Mouse prefrontal cortex: proteins co-purified with native mGlu2 by an anti-mGlu2 nanobody versus a control nanobody

Metabotropic glutamate receptor 2 (mGlu2) is a Gi/o-coupled class C G protein–coupled receptor that dampens glutamate release and is pursued as a target for a new class of antipsychotics. Prefrontal cortex from adult male C57BL/6J mice was solubilised in a mild detergent, and the receptor with its associated proteins was captured using a His-tagged anti-mGlu2 nanobody on nickel beads. A non-immune nanobody processed the same way served as the background control, so proteins richer in the mGlu2 pull-down are candidate receptor partners.

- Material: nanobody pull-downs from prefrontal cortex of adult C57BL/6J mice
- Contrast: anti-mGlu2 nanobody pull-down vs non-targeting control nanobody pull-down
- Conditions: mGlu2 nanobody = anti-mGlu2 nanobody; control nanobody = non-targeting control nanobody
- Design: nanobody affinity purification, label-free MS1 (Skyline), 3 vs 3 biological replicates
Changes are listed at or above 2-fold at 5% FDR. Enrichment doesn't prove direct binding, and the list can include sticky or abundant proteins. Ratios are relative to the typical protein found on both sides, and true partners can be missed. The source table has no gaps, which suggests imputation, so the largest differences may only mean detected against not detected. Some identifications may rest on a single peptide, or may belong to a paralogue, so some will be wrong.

Of 1590 proteins compared, 2 were enriched.

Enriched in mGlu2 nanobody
- Grm2 – Metabotropic glutamate receptor 2; 17x
- Grm3 – Metabotropic glutamate receptor 3; 7.1x

The bait, mGlu2, is strongly enriched over the control pull-down, and mGlu3 co-purifies with it, consistent with the known ability of mGlu receptors to form heterodimers. mGlu3 is closely related to mGlu2, so some direct capture by the nanobody cannot be fully excluded, although the receptor has been reported to be mGlu2-selective.